# Acyl carrier protein (Ndufab1), Rattus norvegicus

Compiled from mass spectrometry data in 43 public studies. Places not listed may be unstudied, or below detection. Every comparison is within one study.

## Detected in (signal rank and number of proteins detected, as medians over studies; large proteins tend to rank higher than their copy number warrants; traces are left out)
• atrial cardiomyocytes; #360 of 4400 (1 study)
• right ventricle; #420 of 5300 (1 study)
• kidney tubules; #460 of 5900 (1 study)
• heart; #420 of 4400 (7 studies, 190 to 950)
• spermatocytes; #420 of 4300 (1 study)
• left ventricle; #490 of 5400 (1 study)
• kidney; #620 of 6200 (4 studies, 290 to 3400)
• spinal cord; #660 of 6700 (2 studies, 640 to 690)
• heart left ventricle; #530 of 3600 (2 studies, 450 to 610)
• bone marrow mesenchymal stromal cells; #760 of 7300 (1 study)
• skeletal muscle; #580 of 3400 (1 study)
• glomerulus; #780 of 6200 (1 study)
• spermatids; #670 of 4200 (1 study)
• brain; #570 of 3000 (4 studies, 290 to 1200)
• Sertoli cells; #700 of 4400 (1 study)
• neurointermediate lobe of pituitary; #1200 of 7400 (2 studies, 1100 to 1400)
• left atrium; #1200 of 5600 (1 study)
• hippocampus; #1200 of 6000 (4 studies, 710 to 3200)
• testis; #1100 of 4400 (2 studies, 920 to 1200)
• right atrium; #1300 of 5700 (1 study)
• cerebral cortex; #1200 of 3900 (1 study)
• colon; #930 of 1800 (1 study)
• thymus; #1500 of 3800 (1 study)
• PC12 cells; #1700 of 3700 (2 studies, 680 to 2700)
• cerebellar white matter; #2200 of 4900 (1 study)
• frontal cortex; #2200 of 4800 (1 study)
• cerebellum molecular layer; #2500 of 5100 (1 study)
• INS-1E cells; #3600 of 10000 (1 study)
• lung; #3400 of 7600 (2 studies, 1900 to 4900)
• trigeminal ganglion; #2800 of 4800 (1 study)

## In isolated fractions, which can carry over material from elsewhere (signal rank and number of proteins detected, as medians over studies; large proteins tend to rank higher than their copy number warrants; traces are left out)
• kidney, mitochondria; #39 of 810 (1 study)
• liver, microsomes; #230 of 5400 (1 study)
• right ventricle, mitochondria; #310 of 2500 (1 study)
• INS-1E cells, nucleus; #940 of 9300 (1 study)
• INS-1E cells, membranes; #1100 of 9300 (1 study)

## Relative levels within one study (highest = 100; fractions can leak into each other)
• right ventricle 100, left ventricle 89, left atrium 20, right atrium 19
• kidney 100, skeletal muscle 81, testis 42, lung 16
• fractions of INS-1E cells: nucleus 100, membranes 59, whole 13

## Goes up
• angiotumoroid (tumor cells plus microvascular fragments) vs microvascular fragment spheroid, in angiotumoroids of primary rat breast tumor cells co-cultured with adipose-derived microvascular fragments in low-attachment culture vs spheroids of rat adipose-derived microvascular fragments grown in low-attachment culture: 1.8× (n=4)

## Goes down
• 7-day myotubes vs undifferentiated myoblasts, in membrane-enriched fraction of rat L6 myoblast cell line differentiated into myotubes: 1.6× (n=3)
• morphine (10 mg/kg daily, 10 days) vs saline control, in liver microsomal fraction of adult male Wistar rats: 2.5× (n=3)
• Tbx18 transduction vs GFP transduction, in neonatal rat ventricular myocytes in culture: 1.5× (n=5)

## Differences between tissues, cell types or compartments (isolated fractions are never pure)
• membrane fraction vs total lysate, in Rattus norvegicus INS-1E cells: 3.5× higher (n=3)
• nucleus vs total lysate, in Rattus norvegicus INS-1E cells: 7.5× higher (n=3)
• left atrium vs left ventricle, in heart tissue of rats: 3.9× lower (n=3)
• lung vs kidney, in Rattus norvegicus: 6.6× lower (n=4)
• right atrium vs right ventricle, in heart tissue of rats: 5.3× lower (n=3)
• testis vs kidney, in Rattus norvegicus: 2.3× lower (n=4)